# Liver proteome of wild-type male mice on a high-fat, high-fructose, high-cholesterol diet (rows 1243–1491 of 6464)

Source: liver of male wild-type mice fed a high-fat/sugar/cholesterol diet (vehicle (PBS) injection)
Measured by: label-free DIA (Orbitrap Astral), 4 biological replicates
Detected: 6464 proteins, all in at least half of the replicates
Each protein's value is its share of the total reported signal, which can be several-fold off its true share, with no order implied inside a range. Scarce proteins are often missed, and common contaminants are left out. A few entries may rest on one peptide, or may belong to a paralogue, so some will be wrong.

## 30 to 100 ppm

| Symbol | Name |
| --- | --- |
| Abhd11 | sn-1-specific diacylglycerol lipase ABHD11 |
| Acaca | Acetyl-CoA carboxylase 1 |
| Acad12 | Acyl-Coenzyme A dehydrogenase family, member 12 |
| Acnat2 | Acyl-coenzyme A amino acid N-acyltransferase 2 |
| Acss2 | Acetyl-coenzyme A synthetase, cytoplasmic |
| Adar | Double-stranded RNA-specific adenosine deaminase |
| Afmid | Kynurenine formamidase |
| Agpat2 | 1-acyl-sn-glycerol-3-phosphate acyltransferase beta |
| Aimp1 | Aminoacyl tRNA synthase complex-interacting multifunctional protein 1 |
| Akr1e2 | 1,5-anhydro-D-fructose reductase |
| Alcam | CD166 antigen |
| Ambp | Protein AMBP |
| Amt | Aminomethyltransferase, mitochondrial |
| Anxa11 | Annexin A11 |
| Ap2a2 | AP-2 complex subunit alpha-2 |
| Apex1 | DNA repair nuclease/redox regulator APEX1 |
| Apoc3 | Apolipoprotein C-III |
| Arfgap2 | ADP-ribosylation factor GTPase-activating protein 2 |
| Arl6ip1 | ADP-ribosylation factor-like protein 6-interacting protein 1 |
| Arpc5l | Actin-related protein 2/3 complex subunit 5-like protein |
| As3mt | Arsenite methyltransferase |
| Asph | Aspartyl/asparaginyl beta-hydroxylase |
| Atg3 | Ubiquitin-like-conjugating enzyme ATG3 |
| Atl3 | Atlastin-3 |
| Atp6v1g1 | V-type proton ATPase subunit G 1 |
| Azgp1 | Zinc-alpha-2-glycoprotein |
| Bag3 | BAG family molecular chaperone regulator 3 |
| Bcl2l13 | Bcl-2-like protein 13 |
| Bet1l | BET1-like protein |
| Bgn | Biglycan |
| Brwd1 | Bromodomain and WD repeat-containing protein 1 |
| Bzw1 | eIF5-mimic protein 2 |
| Capg | Macrophage-capping protein |
| Capza2 | F-actin-capping protein subunit alpha-2 |
| Carhsp1 | Calcium-regulated heat stable protein 1 |
| Cars1 | Cysteine--tRNA ligase, cytoplasmic |
| Ccdc47 | PAT complex subunit CCDC47 |
| Cd36 | Platelet glycoprotein 4 |
| Cdc37 | Hsp90 co-chaperone Cdc37 |
| Cdh2 | Cadherin-2 |
| Ces2g | Carboxylic ester hydrolase |
| Cfh | Complement factor H |
| Chil3 | Chitinase-like protein 3 |
| Ciao3 | Cytosolic iron-sulfur assembly component 3 |
| Cisd3 | CDGSH iron-sulfur domain-containing protein 3, mitochondrial |
| Clint1 | Clathrin interactor 1 |
| Clu | Clusterin |
| Cnbp | CCHC-type zinc finger nucleic acid binding protein |
| Coa3 | Cytochrome c oxidase assembly factor 3 homolog, mitochondrial |
| Col14a1 | Collagen alpha-1(XIV) chain |
| Col6a2 | Collagen alpha-2(VI) chain |
| Cope | Coatomer subunit epsilon |
| Coq3 | Ubiquinone biosynthesis O-methyltransferase, mitochondrial |
| Cp | Ceruloplasmin |
| Cpne3 | Copine-3 |
| Cpq | Carboxypeptidase Q |
| Ctsa | Lysosomal protective protein |
| Ctsh | Pro-cathepsin H |
| Cyp2j5 | Cytochrome P450 2J5 |
| Cyp8b1 | 7-alpha-hydroxycholest-4-en-3-one 12-alpha-hydroxylase |
| Dazap1 | DAZ-associated protein 1 |
| Dbnl | Drebrin-like protein |
| Dctn2 | Dynactin subunit 2 |
| Ddrgk1 | DDRGK domain-containing protein 1 |
| Ddx39a | ATP-dependent RNA helicase DDX39A |
| Ddx39b | Spliceosome RNA helicase Ddx39b |
| Denr | Density-regulated protein |
| Dera | Deoxyribose-phosphate aldolase |
| Dhrs11 | Dehydrogenase/reductase SDR family member 11 |
| Dhrs7 | Dehydrogenase/reductase SDR family member 7 |
| Dnaja3 | DnaJ homolog subfamily A member 3, mitochondrial |
| Dpp7 | Dipeptidyl peptidase 2 |
| Dusp3 | Dual specificity protein phosphatase 3 |
| Dynll1 | Dynein light chain 1, cytoplasmic |
| Edf1 | Endothelial differentiation-related factor 1 |
| Efhd2 | EF-hand domain-containing protein D2 |
| Ehd3 | EH domain-containing protein 3 |
| Eif2s3x | Eukaryotic translation initiation factor 2 subunit 3, X-linked |
| Eif3a | Eukaryotic translation initiation factor 3 subunit A |
| Eif3b | Eukaryotic translation initiation factor 3 subunit B |
| Eif3e | Eukaryotic translation initiation factor 3 subunit E |
| Eif3h | Eukaryotic translation initiation factor 3 subunit H |
| Eif3l | Eukaryotic translation initiation factor 3 subunit L |
| Ewsr1 | RNA-binding protein EWS |
| Fabp4 | Fatty acid-binding protein, adipocyte |
| Fahd2a | Oxaloacetate tautomerase Fahd2a, mitochondrial |
| Fermt2 | Fermitin family homolog 2 |
| Fggy | FGGY carbohydrate kinase domain-containing protein |
| Fis1 | Mitochondrial fission 1 protein |
| Flnc | Filamin-C |
| Gatad1 | GATA zinc finger domain-containing protein 1 |
| Gck | Hexokinase-4 |
| Gda | Guanine deaminase |
| Gfer | FAD-linked sulfhydryl oxidase ALR |
| Gfm1 | Elongation factor G, mitochondrial |
| Gfus | GDP-L-fucose synthase |
| Gm2a | Ganglioside GM2 activator |
| Gmppb | Mannose-1-phosphate guanylyltransferase catalytic subunit beta |
| Gpd1l | Glycerol-3-phosphate dehydrogenase 1-like protein |
| Gpx4 | Phospholipid hydroperoxide glutathione peroxidase GPX4 |
| Gsn | Gelsolin |
| Gspt1 | Eukaryotic peptide chain release factor GTP-binding subunit ERF3A |
| Gstm6 | Glutathione S-transferase Mu 6 |
| Gstm7 | Glutathione S-transferase Mu 7 |
| Gusb | Beta-glucuronidase |
| Hdhd3 | Haloacid dehalogenase-like hydrolase domain-containing protein 3 |
| Hnrnpa1 | Heterogeneous nuclear ribonucleoprotein A1 |
| Hspg2 | Basement membrane-specific heparan sulfate proteoglycan core protein |
| Iars1 | Isoleucine--tRNA ligase, cytoplasmic |
| Ide | Insulin-degrading enzyme |
| Idh3b | Isocitrate dehydrogenase [NAD] subunit, mitochondrial |
| Impdh2 | Inosine-5'-monophosphate dehydrogenase 2 |
| Irgm1 | Immunity-related GTPase family M protein 1 |
| Iscu | Iron-sulfur cluster assembly enzyme ISCU |
| Itgb1 | Integrin beta-1 |
| Itpa | Inosine triphosphate pyrophosphatase |
| Iyd | Iodotyrosine deiodinase 1 |
| Khdrbs1 | KH domain-containing, RNA-binding, signal transduction-associated protein 1 |
| Kif13b | Kinesin family member 13B |
| L2hgdh | L-2-hydroxyglutarate dehydrogenase, mitochondrial |
| Lactb | Serine beta-lactamase-like protein LACTB, mitochondrial |
| Lancl1 | Glutathione S-transferase LANCL1 |
| Lhpp | Phospholysine phosphohistidine inorganic pyrophosphate phosphatase |
| Lima1 | LIM domain and actin-binding protein 1 |
| Lmnb2 | Lamin-B2 |
| Lonp2 | Lon protease homolog 2, peroxisomal |
| Lrpap1 | Alpha-2-macroglobulin receptor-associated protein |
| Lrrc40 | Leucine-rich repeat-containing protein 40 |
| Lrrc47 | Leucine-rich repeat-containing protein 47 |
| Lypla2 | Acyl-protein thioesterase 2 |
| M6pr | Cation-dependent mannose-6-phosphate receptor |
| Man2a1 | Alpha-mannosidase 2 |
| Mars1 | Methionine--tRNA ligase, cytoplasmic |
| Matr3 | Matrin-3 |
| Mbl1 | Mannose-binding protein A |
| Mbnl1 | Muscleblind-like protein 1 |
| Mia2 | Melanoma inhibitory activity protein 2 |
| Mia3 | Transport and Golgi organization protein 1 homolog |
| Micos13 | MICOS complex subunit MIC13 |
| Mlycd | Malonyl-CoA decarboxylase, mitochondrial |
| Mov10 | Putative helicase MOV-10 |
| Mrps23 | Small ribosomal subunit protein mS23 |
| mt-Nd3 | NADH-ubiquinone oxidoreductase chain 3 |
| Mtco1 | Cytochrome c oxidase subunit 1 |
| Mydgf | Myeloid-derived growth factor |
| Naga | Alpha-N-acetylgalactosaminidase |
| Naglu | Alpha-N-acetylglucosaminidase |
| Nap1l4 | Nucleosome assembly protein 1-like 4 |
| Napsa | Napsin-A |
| Ndufs8 | NADH dehydrogenase [ubiquinone] iron-sulfur protein 8, mitochondrial |
| Nipsnap3b | Protein NipSnap homolog 3B |
| Npepl1 | Probable aminopeptidase NPEPL1 |
| Nt5c | 5'(3')-deoxyribonucleotidase, cytosolic type |
| Nucks1 | Nuclear ubiquitous casein and cyclin-dependent kinase substrate 1 |
| Nudc | Nuclear migration protein nudC |
| Opa1 | Dynamin-like GTPase OPA1, mitochondrial |
| Ostf1 | Osteoclast-stimulating factor 1 |
| Oxsm | 3-oxoacyl-[acyl-carrier-protein] synthase, mitochondrial |
| Pacsin2 | Protein kinase C and casein kinase substrate in neurons protein 2 |
| Paip2 | Polyadenylate-binding protein-interacting protein 2 |
| Pcbd2 | Pterin-4-alpha-carbinolamine dehydratase 2 |
| Pctp | Phosphatidylcholine transfer protein |
| Pcyox1 | Prenylcysteine oxidase 1 |
| Pcyt1a | Choline-phosphate cytidylyltransferase A |
| Pdhx | Pyruvate dehydrogenase protein X component, mitochondrial |
| Pdlim5 | PDZ and LIM domain protein 5 |
| Pepd | Xaa-Pro dipeptidase |
| Pex14 | Peroxisomal membrane protein PEX14 |
| Pex19 | Peroxisomal biogenesis factor 19 |
| Pgm3 | Phosphoacetylglucosamine mutase |
| Pi4ka | Phosphatidylinositol 4-kinase alpha |
| Picalm | Phosphatidylinositol-binding clathrin assembly protein |
| Pmpca | Mitochondrial-processing peptidase subunit alpha |
| Pon3 | Serum paraoxonase/lactonase 3 |
| Ppif | Peptidyl-prolyl cis-trans isomerase F, mitochondrial |
| Ppm1b | Protein phosphatase 1B |
| Prkar2a | cAMP-dependent protein kinase type II-alpha regulatory subunit |
| Prox1 | Prospero homeobox protein 1 |
| Prpf19 | Pre-mRNA-processing factor 19 |
| Psmb3 | Proteasome subunit beta type-3 |
| Psmb5 | Proteasome subunit beta type-5 |
| Psmd12 | 26S proteasome non-ATPase regulatory subunit 12 |
| Psmd6 | 26S proteasome non-ATPase regulatory subunit 6 |
| Ptbp2 | Polypyrimidine tract-binding protein 2 |
| Pxmp2 | Peroxisomal membrane protein 2 |
| Pygb | Glycogen phosphorylase, brain form |
| Q8WUR0 | Protein C19orf12 homolog |
| Rbbp4 | Histone-binding protein RBBP4 |
| Rbp1 | Retinol-binding protein 1 |
| Rbp4 | Retinol-binding protein 4 |
| Rer1 | Protein RER1 |
| Retsat | All-trans-retinol 13,14-reductase |
| Rexo2 | Oligoribonuclease, mitochondrial |
| Rnpep | Aminopeptidase B |
| Rps24 | Small ribosomal subunit protein eS24 |
| Rsu1 | Ras suppressor protein 1 |
| S100a6 | Protein S100-A6 |
| Sacm1l | Phosphatidylinositol-3-phosphatase SAC1 |
| Samhd1 | Deoxynucleoside triphosphate triphosphohydrolase SAMHD1 |
| Sarnp | SAP domain-containing ribonucleoprotein |
| Sec13 | Protein SEC13 homolog |
| Sec22b | Vesicle-trafficking protein SEC22b |
| Sec24d | SEC24 homolog D, COPII coat complex component |
| Sec63 | Translocation protein SEC63 homolog |
| Selenoo | Protein adenylyltransferase SelO, mitochondrial |
| Septin2 | Septin-2 |
| Serpinb6 | Serpin B6 |
| Sfxn2 | Sideroflexin-2 |
| Sh3bgrl | Adapter Sh3bgrl |
| Slc22a1 | Solute carrier family 22 member 1 |
| Slc22a28 | Predicted gene, EG434674 |
| Snx1 | Sorting nexin-1 |
| Snx5 | Sorting nexin-5 |
| Spcs1 | Signal peptidase complex subunit 1 |
| Sptbn2 | Spectrin beta chain |
| Srp54 | Signal recognition particle subunit SRP54 |
| Srp68 | Signal recognition particle subunit SRP68 |
| Srpra | Signal recognition particle receptor subunit alpha |
| Stat1 | Signal transducer and activator of transcription 1 |
| Stat3 | Signal transducer and activator of transcription 3 |
| Stoml2 | Stomatin-like protein 2, mitochondrial |
| Strap | Serine-threonine kinase receptor-associated protein |
| Sub1 | Activated RNA polymerase II transcriptional coactivator p15 |
| Sumo3 | Small ubiquitin-related modifier 3 |
| Tfam | Transcription factor A, mitochondrial |
| Thrsp | Thyroid hormone-inducible hepatic protein |
| Timm44 | Mitochondrial import inner membrane translocase subunit TIM44 |
| Timm50 | Mitochondrial import inner membrane translocase subunit TIM50 |
| Tmco1 | Calcium load-activated calcium channel |
| Tmed4 | Transmembrane emp24 domain-containing protein 4 |
| Tpd52l2 | Tumor protein D54 |
| Tra2b | Transformer-2 protein homolog beta |
| Trim28 | Transcription intermediary factor 1-beta |
| Twf1 | Twinfilin-1 |
| Txndc12 | Thioredoxin domain-containing protein 12 |
| Uap1l1 | UDP-N-acetylhexosamine pyrophosphorylase-like protein 1 |
| Ubqln1 | Ubiquilin-1 |
| Ufc1 | Ubiquitin-fold modifier-conjugating enzyme 1 |
| Ugt2b35 | UDP-glucuronosyltransferase |
| Upb1 | Beta-ureidopropionase |
| Urod | Uroporphyrinogen decarboxylase |
| Usp14 | Ubiquitin carboxyl-terminal hydrolase 14 |
| Vamp8 | Vesicle-associated membrane protein 8 |
| Vmn1r223 | Vomeronasal type-1 receptor |
| Vps29 | Vacuolar protein sorting-associated protein 29 |
| Vtn | Vitronectin |
| Vwa5a | von Willebrand factor A domain-containing protein 5A |
| Yars1 | Tyrosine--tRNA ligase, cytoplasmic |
| Ywhah | 14-3-3 protein eta |